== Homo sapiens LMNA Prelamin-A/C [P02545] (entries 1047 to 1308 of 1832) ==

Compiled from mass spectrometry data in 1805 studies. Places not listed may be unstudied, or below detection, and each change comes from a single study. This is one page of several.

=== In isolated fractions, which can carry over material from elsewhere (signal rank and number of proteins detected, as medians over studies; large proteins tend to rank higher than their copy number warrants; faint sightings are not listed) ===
adipocytes, mitochondria: no. 66 of 2000 (1 study)
adipose-derived mesenchymal stromal cells, culture medium: no. 44 of 870 (4 studies, 32 to 72)
stomach, ultrafiltrate fraction (<10 kDa): no. 30 of 410 (1 study)
breast cancer cell lines, culture medium: no. 60 of 1500 (1 study)
HCC4006 cells, culture medium: no. 47 of 850 (1 study)
K562 cells, lysosomes: no. 99 of 3700 (1 study)
pancreatic stellate cells, culture medium: no. 76 of 2100 (1 study)
blood vessel organoids, secretome: no. 38 of 510 (1 study)
RPE1 cells, DNA-protein cross-links: no. 79 of 2200 (1 study)
CD4+ T cells, cell surface: no. 35 of 420 (1 study)
DiFi cells, supermeres: no. 58 of 1100 (2 studies, 55 to 60)
omentum, extracellular matrix: no. 49 of 730 (1 study)
A431 cells, culture medium: no. 61 of 1100 (1 study)
HL-60 cells, SMA-resistant membranes: no. 68 of 1400 (1 study)
HCA2 fibroblasts, cytosol: no. 32 of 300 (1 study)
fibroblasts, organelles (Homo sapiens with Murine respirovirus): no. 160 of 6700 (1 study)
JEG-3 cells, extracellular vesicles (Homo sapiens with Zika virus): no. 78 of 1600 (1 study)
iPSC-derived astrocytes, culture medium: no. 110 of 3100 (1 study)
MDA-MB-231 cells, mitochondria: no. 89 of 2100 (1 study)
H522 cells, culture medium: no. 70 of 1300 (1 study)
colorectal cancer organoids, culture medium: no. 120 of 3700 (1 study)
pancreatic cells, culture medium: no. 39 of 370 (1 study)
endothelial cell-pericyte junctions, cell-cell junctions: no. 52 of 630 (1 study)
circulating angiogenic cells, culture medium: no. 70 of 1100 (1 study)
kidney organoids, extracellular matrix: no. 130 of 3500 (1 study)
musculoskeletal amyloidoma, Congo red-positive regions: no. 35 of 260 (1 study)
NCI-H358 cells in decellularized lung scaffold, extracellular matrix extract (Homo sapiens with Rattus norvegicus): no. 120 of 3000 (1 study)
K562 cells, lysosomal insoluble fraction: no. 140 of 3600 (1 study)
fallopian tube, extracellular matrix-enriched fraction: no. 26 of 120 (1 study)
U2OS cells, SDS-insoluble fraction: no. 75 of 1000 (1 study)
U937 cells, culture medium: no. 110 of 2100 (1 study)
naive pluripotent stem cells, chromatin: no. 180 of 5600 (1 study)
myoblasts, membranes: no. 130 of 3000 (1 study)
HUVEC, extracellular matrix deposit: no. 100 of 1700 (1 study)
JEG-3 cells, extracellular vesicles: no. 99 of 1600 (1 study)
aorta, anion exchange early peak: no. 85 of 1200 (1 study)
U2OS cells, mitochondria: no. 110 of 2100 (1 study)
MDA-MB-231 cells, cytosol: no. 160 of 4200 (1 study)
bronchial epithelial cells, apical secretome: no. 59 of 500 (1 study)
MEG-01 cells, secretome: no. 130 of 2300 (1 study)
RPE-1 cells, culture medium: no. 30 of 130 (1 study)
keratinocytes, culture medium: no. 99 of 1400 (2 studies, 92 to 110)
MCF-7 cells, extracellular vesicles: no. 120 of 2100 (3 studies, 8 to 140)
THP-1 macrophages, culture medium: no. 85 of 970 (3 studies, 27 to 110)
Caco-2 cells, culture medium: no. 120 of 2100 (2 studies, 45 to 200)
bronchial epithelial cells, mucus: no. 180 of 4000 (1 study)
aorta, anion exchange late peak: no. 96 of 1200 (1 study)
MCF7 cells, membrane and organelle fraction: no. 120 of 1800 (1 study)
rhabdomyosarcoma cells, membranes: no. 190 of 4500 (1 study)
metastatic melanoma tissue, extracellular vesicles: no. 220 of 6000 (1 study)
IMR-90 cells, culture medium: no. 47 of 270 (1 study)
MCF7 cells, cytosol: no. 81 of 810 (1 study)
MCF10A cells, extracellular vesicles: no. 100 of 1300 (2 studies, 42 to 170)
HIPEC cells, extracellular vesicles (Homo sapiens with Human betaherpesvirus 5): no. 140 of 2300 (1 study)
adipose-derived stem cells, culture medium: no. 80 of 700 (1 study)
subventricular zone, extracellular matrix: no. 82 of 700 (1 study)
Huh7 cells, cytoplasm: no. 240 of 5700 (1 study)
mesenchymal stem cells, culture medium: no. 96 of 950 (1 study)
monocyte-derived macrophages, cell surface: no. 94 of 890 (1 study)
lung, insoluble fraction: no. 120 of 1400 (1 study)
fimbria, extracellular matrix-enriched fraction: no. 34 of 110 (1 study)
T47D cells, mitochondria: no. 150 of 2100 (1 study)
amniotic epithelial cells, culture medium: no. 96 of 890 (1 study)
hippocampus, lysis buffer extract: no. 210 of 4300 (1 study)
HCT116 cells, membranes: no. 180 of 3100 (2 studies, 11 to 350)
pancreatic cancer cell lines, cell surface: no. 190 of 3600 (1 study)
nasal epithelial cells, mucus: no. 200 of 4000 (1 study)
HEK293 cells, Sarkosyl-soluble fraction: no. 190 of 3300 (1 study)
articular cartilage explants, culture medium: no. 69 of 460 (1 study)
PC-3 cells, membranes: no. 220 of 4600 (1 study)
plasma cells, cell surface: no. 200 of 3500 (1 study)
bone marrow mesenchymal stem cells, culture medium: no. 91 of 760 (2 studies, 49 to 130)
salivary pellicle, pellicle: no. 70 of 450 (1 study)
MDA-MB-231 cells, perchloric acid-soluble fraction: no. 78 of 540 (1 study)
HCC4018 cells, culture medium: no. 130 of 1500 (1 study)
CD14+ monocytes, cell surface: no. 78 of 500 (1 study)
HIPEC cells, extracellular vesicles: no. 170 of 2200 (1 study)
HEp3 xenograft tumor, extracellular matrix (Homo sapiens with Mus musculus): no. 49 of 180 (1 study)
RPMI 8226 cells, cell surface: no. 190 of 2900 (2 studies, 180 to 210)
UM-UC-3 cells, extracellular matrix: no. 92 of 650 (1 study)
frontal cortex, sarkosyl-insoluble fraction: no. 97 of 720 (1 study)
N/TERT keratinocytes, culture medium: no. 100 of 740 (1 study)
vascular smooth muscle cells, extracellular vesicles: no. 230 of 3900 (1 study)
MCF-12F cells, mitochondria: no. 170 of 2100 (1 study)
IGR37 cells, insoluble secretome fraction: no. 77 of 420 (1 study)
lung microvascular endothelial cells, culture medium: no. 65 of 300 (1 study)
BJ fibroblasts, protein aggregates: no. 150 of 1500 (1 study)
liver, RIPA-soluble fraction: no. 190 of 2200 (1 study)
retina, RIPA buffer extract: no. 260 of 4600 (1 study)
fibroblasts, culture medium: no. 90 of 510 (2 studies, 83 to 96)
T24 cells, extracellular matrix: no. 120 of 880 (1 study)
iPSC-derived astrocytes, extracellular vesicles: no. 240 of 3600 (1 study)
foreskin fibroblasts, cytoplasm: no. 310 of 5900 (1 study)
PLB-985 cells, extracellular vesicles: no. 160 of 1500 (1 study)
iPSC-derived astrocytes, extracellular vesicles (Homo sapiens with JC polyomavirus): no. 250 of 3600 (1 study)
angular gyrus, sarkosyl-insoluble fraction: no. 360 of 7500 (1 study)
DiFi cells, extracellular nanoparticles: no. 150 of 1300 (1 study)
T98G cells, culture medium: no. 89 of 450 (1 study)
induced pluripotent stem cells, culture medium: no. 170 of 1600 (1 study)
MDA-MB-231 cells, membranes: no. 280 of 4300 (1 study)
PLB-985 cells, extracellular vesicles (Homo sapiens with Aspergillus fumigatus): no. 170 of 1500 (1 study)
adipose-derived mesenchymal stem cells, culture medium: no. 71 of 270 (1 study)
MIA PaCa-2 cells, soluble fraction: no. 200 of 2000 (1 study)
mesenchymal stromal cells, extracellular vesicles: no. 210 of 2200 (1 study)
HEK293 cells, nucleoplasm: no. 270 of 3700 (2 studies, 170 to 370)
brain, extracellular matrix: no. 160 of 1200 (1 study)
MRC-5 cells, membranes: no. 240 of 2800 (1 study)
PC-3 cells, extracellular vesicles: no. 280 of 3600 (1 study)
hTERT-RPE1 cells, culture medium: no. 110 of 540 (1 study)
16HBE14o- cells, microvesicles: no. 300 of 3800 (1 study)
amniotic mesenchymal stem cells, culture medium: no. 150 of 970 (1 study)
lung scaffold, decellularized extracellular matrix: no. 110 of 480 (1 study)
retina, lysis buffer extract: no. 340 of 4400 (1 study)
K562 cells, SMA-resistant membranes: no. 140 of 710 (1 study)
NCCIT cells, membranes: no. 300 of 3400 (1 study)
LN-18 cells, culture medium: no. 120 of 510 (1 study)
HEK293T cells, gel filtration complex fractions: no. 210 of 1500 (1 study)
RKO cells, culture medium: no. 260 of 2200 (1 study)
A549 cells, late endosomes (Homo sapiens with Influenza A virus): no. 480 of 7200 (1 study)
SH-SY5Y cells, extracellular neuromelanin-like granules: no. 250 of 1900 (1 study)
HEK293T cells, lysosomes: no. 300 of 2700 (1 study)
amniotic fluid, depleted of abundant proteins (Homo sapiens with Human cytomegalovirus): no. 180 of 960 (1 study)
AMO-1 cells, cell surface: no. 300 of 2600 (3 studies, 270 to 630)
SH-SY5Y cells, cell surface: no. 280 of 2300 (1 study)
LNCaP cells, extracellular vesicles: no. 370 of 3800 (1 study)
AC16 cells, extracellular vesicles: no. 270 of 2000 (1 study)
red blood cells, membranes: no. 200 of 1100 (1 study)
HL-60 cells, nucleus: no. 240 of 1600 (2 studies, 77 to 410)
NCI-H2081 cells, culture medium: no. 230 of 1400 (1 study)
HCT116 cells, nucleoli: no. 190 of 970 (1 study)
HEK293 cells, culture medium: no. 280 of 1900 (2 studies, 160 to 390)
MDS-L cells, nucleus: no. 320 of 2400 (1 study)
SHEP21N cells, membranes: no. 380 of 3200 (1 study)
virions (Human betaherpesvirus 5 with Homo sapiens): no. 320 of 2300 (2 studies, 230 to 420)
MOLM-13 cells, mitochondria: no. 320 of 2100 (1 study)
Caco-2 cells, membranes: no. 360 of 2600 (1 study)
MHCC97L cells, culture medium: no. 240 of 1100 (1 study)
Caco-2 cells, extracellular vesicles: no. 290 of 1700 (1 study)
skeletal muscle, mitochondria-enriched fraction: no. 240 of 1100 (1 study)
HF-TERT fibroblasts, cell surface (Homo sapiens with human cytomegalovirus): no. 300 of 1700 (1 study)
16HBE14o- cells, extracellular vesicles: no. 210 of 830 (1 study)
spinal cord, synaptoneurosomes: no. 550 of 5500 (1 study)
brain white matter, myelin: no. 500 of 4600 (1 study)
BxPC-3 cells, extracellular vesicles (Homo sapiens with Rattus norvegicus): no. 240 of 960 (1 study)
breast fibroblasts, extracellular vesicles: no. 330 of 1900 (1 study)
HepG2 cells, culture medium: no. 260 of 1100 (1 study)
endometrial tumor, extracellular vesicles: no. 240 of 900 (1 study)
substantia nigra pars compacta, neuromelanin granules: no. 270 of 1200 (1 study)
brain, sarkosyl-insoluble fraction: no. 390 of 2500 (1 study)
iPSC-derived cardiomyocytes, culture medium: no. 320 of 1500 (1 study)
MDA-MB-231 cells, extracellular vesicles: no. 360 of 2000 (4 studies, 39 to 430)
neuroblastoma tumoroids, culture medium: no. 280 of 1200 (1 study)
frontal cortex, extracellular matrix: no. 240 of 900 (1 study)
appendix, lysosome-enriched fraction: no. 390 of 2100 (1 study)
brain microvascular endothelial cells, extracellular vesicles (Homo sapiens with Escherichia coli): no. 290 of 1200 (1 study)
MOLM-14 cells, extracellular vesicles: no. 460 of 2800 (1 study)
HEK293 cells, exported nanoparticle-condensate complexes: no. 440 of 2500 (1 study)
EBV B lymphoblastoid cells, cell surface: no. 460 of 2700 (1 study)
saliva, extracellular vesicles: no. 300 of 1100 (1 study)
HEK293T cells, REEP5-positive ER membrane vesicles: no. 540 of 3700 (1 study)
angular gyrus, Sarkosyl-soluble fraction: no. 620 of 4000 (1 study)
cerebral cortex, sarkosyl-insoluble fraction: no. 420 of 1800 (1 study)
PANC-1 cells, extracellular vesicles: no. 510 of 2500 (1 study)
KBM-7 cells, chromatin: no. 590 of 3200 (1 study)
AGS cells, extracellular vesicles (Homo sapiens with Helicobacter pylori): no. 430 of 1600 (1 study)
myeloma plasma cells, cell surface: no. 490 of 2000 (1 study)
HEK293 cells, mitochondria: no. 920 of 6900 (3 studies, 180 to 1300)
OMM2.5 cells, extracellular vesicles: no. 440 of 1600 (1 study)
virions (Zaire ebolavirus with Homo sapiens): no. 650 of 3300 (1 study)
A549 cells, early endosomes (Homo sapiens with Influenza A virus): no. 1000 of 7400 (1 study)
16HBE14o- cells, microvesicles (Homo sapiens with Mycobacteroides abscessus): no. 790 of 4500 (1 study)
ARH-77 cells, cell surface: no. 590 of 2500 (1 study)
breast adipose tissue, extracellular vesicles: no. 560 of 2300 (1 study)
umbilical vein endothelial cells, mitochondria: no. 640 of 2900 (1 study)
N/TERT keratinocytes, cell surface: no. 640 of 2800 (1 study)
HAP1 cells, mitochondria: no. 650 of 2700 (1 study)
HEK293T cells, microsomes: no. 1000 of 6400 (1 study)
MDA-MB-231 cells, sheddome supernatant: no. 600 of 2100 (1 study)
white matter, extracellular vesicles: no. 810 of 3500 (1 study)
HEK293F cells, microsomes: no. 820 of 3500 (1 study)
kidney organoids, cellular fraction: no. 920 of 4100 (1 study)
cerebral cortex, synaptoneurosomes: no. 1100 of 5400 (1 study)
HEK293 cells, soluble fraction: no. 1200 of 4300 (1 study)

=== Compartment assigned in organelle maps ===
nucleus: NCI-H1568 cells, NCI-H727 cells, U2OS cells, liver, HEK293 cells, SGBS adipocytes, SGBS preadipocytes, iNeurons

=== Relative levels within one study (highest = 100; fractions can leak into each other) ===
autonomic ganglia cancer cell lines 100, central nervous system cancer cell lines 99, upper aerodigestive tract cancer cell lines 79, pancreas cancer cell lines 77, down to haematopoietic and lymphoid cancer cell lines 17
ABC-1 cells 100, RERF-LC-KJ cells 35, PC-3 cells 25
HCC1937 cells 100, HCC70 cells 93, HCC1954 cells 93, BT-549 cells 86, down to LCC2 cells 48
HCC1937 cells 100, MDA-MB-231 cells 80, BT-549 cells 73, MDA-MB-468 cells 72, down to HCC2157 cells 50
hepatic stellate cells 100, liver sinusoidal endothelial cells 48, hepatocytes 39, Kupffer cells 35
foreskin fibroblasts 100, embryoid bodies 11, induced pluripotent stem cells 9
HT-29 cells 100, RKO cells 15, induced pluripotent stem cells 11
foreskin fibroblasts 100, embryoid bodies 16, embryonic stem cells 15
foreskin fibroblasts 100, embryoid bodies 31, embryonic stem cells 17
EBV B lymphoblastoid cells cell surface 100, RS4;11 cells cell surface 2
epidermis 100, stratum corneum 67, dermis 20, subcutis 19
UT-7 cells 100, HEL92.1.7 cells 79, OCI-AML3 cells 65, PLB-985 cells 64, down to KG-1a cells 1
RPMI-7951 cells 100, A375 cells 73, SK-MEL-3 cells 55, G-361 cells 41, down to SK-MEL-1 cells 16
SU.86.86 cells 100, KYSE-270 cells 88, TT cells 20, COR-L24 cells 1
Hs 766T cells 100, AsPC-1 cells 64, PL45 cells 36, MIA PaCa-2 cells 28
foreskin fibroblasts 100, 2102Ep cells 15, embryonic stem cells 3
SK-BR-3 cells membranes 100, PNT2 cells membranes 85, Caco-2 cells membranes 37
NUGC cells 100, HFE cells 40, MKN cells 39
HUVEC 100, iPSC-derived endothelial cells 92, induced pluripotent stem cells 6
fractions of trophectoderm stem cells: whole 100, nanovesicles 91, extracellular vesicles 1
SK-N-AS cells 100, CAL-33 cells 92, HEK293T cells 8, Jurkat cells 1
skull 100, vertebra 42, pelvis 32
stromal vascular fraction 100, white adipose tissue 62, adipocytes 25
RPE1 cells 100, HCT116 cells 62, U2OS cells 52, HEK293T cells 9
SNU-387 cells 100, HLF cells 40, HLE cells 34, HuH-1 cells 17, down to SNU-182 cells 4
NCI-H1975 cells 100, SK-MEL-147 cells 57, BLM cells 55, SK-MEL-2 cells 51, down to Jurkat cells 1
SW1990 cells 100, AsPC-1 cells 92, Panc 10.05 cells 87, HPAC cells 56, down to MIA PaCa-2 cells 39
GAMG cells 100, A549 cells 88, HepG2 cells 51, MCF7 cells 28, down to Jurkat cells 5
SNU-387 cells 100, HLF cells 40, HLE cells 34, PH5CM-LTb1 cells 20, down to SNU-182 cells 4
NCI-H1975 cells culture medium 100, NCI-H23 cells culture medium 82, NCI-H1437 cells culture medium 32
KURAMOCHI cells 100, IGROV1 cells 78, NIH:OVCAR-3 cells 67, SK-OV-3 cells 56, down to A2780 cells 6
gastric tumor stroma 100, gastric tumor tissue 93, gastric tumor tissue immune cells 31
fractions of neural stem cells: nucleus 100, whole 24, cytosol 9
K562 cells 100, NOMO-1 cells 51, MOLM-16 cells 38
fractions of aorta: whole extract 100, anion exchange early peak 56, anion exchange late peak 34
fractions of aorta: heparin cation exchange peak 100, whole extract 8, anion exchange late peak 4
fractions of MDA-MB-231 cells: large extracellular vesicles 100, blebbisomes 47, small extracellular vesicles 45, motile vesicles 21

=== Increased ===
6 Gy irradiation (48 h) vs untreated, in PBRM1 knockout cells, in human 1BR3-hTERT immortalized fibroblasts: 1.4x (n=2)
gefitinib (48 h) vs untreated, both with BCL6 siRNA, in human A431 epidermoid carcinoma cells: 1.4x (n=3)
bleomycin (60 ug/mL, 72 h) vs DMSO control, in human A549 lung adenocarcinoma cells: 1.8x (n=5)
doxycycline-induced EWSR1-FLI1 knockdown vs untreated, in human A673 Ewing sarcoma cells with doxycycline-inducible EWSR1-FLI1 shRNA: 2.1x (n=3)
EBV infection (14 days) vs uninfected, in primary B cells isolated from human peripheral blood and cultured: 2.4x (n=3)
EBV infection (28 days) vs uninfected, in primary B cells isolated from human peripheral blood and cultured: 3.8x (n=3)
tazemetostat vs DMSO, wild-type HIV-1 infection, in human CD4+ T cells infected in vitro with wild-type HIV-1: 2.2x (n=6)
iTreg vs Th0 polarization, both at 5 days, in human CD4+ T cells isolated from blood and cultured in vitro: 1.7x (n=3)
subarachnoid hemorrhage vs control, in cerebrospinal fluid from human patients: 1.6x (n=4)
embryoid body differentiation vs undifferentiated stem cells, in embryoid bodies differentiated from human HS980 embryonic stem cells vs human HS980 embryonic stem cells: 1.7x (n=3)
Barrett's esophagus vs normal esophagus, in esophageal biopsies from humans: 1.6x (n=5)
neoplastic parenchyma vs histologically healthy acinar parenchyma, in microdissected parenchymal regions of pancreas from pancreatic ductal adenocarcinoma patients: 1.8x (n=9)
YRDC knockdown vs control knockdown, both in high threonine medium, in human GSC456 glioblastoma stem cells: 1.6x (n=4)
USP18 knockout vs wild type, both treated with IFN, in human HAP1 cells: 1.7x (n=3)
IFNα2a vs untreated, in USP18 knockout, in human HAP1 cells: 2.5x (n=3)
40 µM berberine vs DMSO control, in human HCT116 colon cancer cells: 2.1x (n=3, technical repeats)
MRPS27 knockout vs wild type, in human HEK293 cells: 2.3x (n=4)
MRPS31 knockout vs wild type, in human HEK293 cells: 2.6x (n=4)
YME1L siRNA vs control siRNA, in wild type, in mitochondria isolated from human HEK293 cells: 1.6x (n=3)
COX6B1 knockout vs wild type, in human HEK293 cells: 2.2x (n=3)
ATP5F1B knockout vs wild type, in human HEK293 cells: 2.1x (n=3)
hypoxia (1% O2, 1 week) vs normoxia (21% O2), in human HEK293 wild-type cells: 1.7x (n=3)
POMGNT1 knockout vs wild type, in human HEK293T cells: 1.7x (n=5)
chronic heat stress 39 °C for 1 day vs 37 °C, wild type, in human HEK293T cells: 2.3x (n=3)
chronic heat stress 39 °C for 4 days vs 37 °C, wild type, in human HEK293T cells: 1.9x (n=3)
chronic heat stress 39 °C for 1 day vs 37 °C, Hsp90α knockout, in human HEK293T cells: 1.6x (n=3)
chronic heat stress 39 °C for 4 days vs 37 °C, Hsp90α knockout, in human HEK293T cells: 1.9x (n=3)
chronic heat stress 39 °C for 4 days vs 37 °C, Hsp90β knockout, in human HEK293T cells: 1.7x (n=3)
cPDS vs untreated, in human HEK293T cells: 1.6x (n=5)
DMAC1 knockout vs wild type, in human HEK293T cells: 2.1x (n=3)
AIFM1 knockout vs wild type, in AIFM1 complex size-exclusion fractions (100-200 kDa) of lysates from human HEK293T cells: 1.9x (n=4)
MLN4924 vs DMSO in complete medium, in human HEK293T cells: 1.5x (n=4)
14 days on 2D polystyrene vs day 0, in CD34-positive hematopoietic stem cells from mobilized peripheral blood of healthy donors, expanded in vitro: 2.1x (n=4)
14 days on 3D PDMS scaffolds vs day 0, in CD34-positive hematopoietic stem cells from mobilized peripheral blood of healthy donors, expanded in vitro: 2.3x (n=4)
10 µM tebufenpyrad vs DMSO, 24 h, in differentiated human HepaRG liver cells: 1.6x (n=3)
middle-dose deoxynivalenol vs DMSO vehicle, in differentiated human HepaRG hepatocyte-like cells: 1.9x (n=4)
high-dose deoxynivalenol vs DMSO vehicle, in differentiated human HepaRG hepatocyte-like cells: 2.7x (n=4)
day 12 of hepatogenic differentiation vs day 0 undifferentiated, in human induced pluripotent stem cells undergoing hepatogenic differentiation: 2.6x (n=4)
day 12 of HC3X differentiation vs day 0 undifferentiated, in human induced pluripotent stem cells undergoing hepatogenic differentiation: 2.9x (n=4)
day 20 of HC3X differentiation vs day 0 undifferentiated, in human induced pluripotent stem cells undergoing hepatogenic differentiation: 3.8x (n=4)
HNF4A DNA-binding domain deletion vs wild type, at day 16, in immature hepatocytes (day 16 of differentiation) derived from human embryonic stem cells: 2.3x (n=4)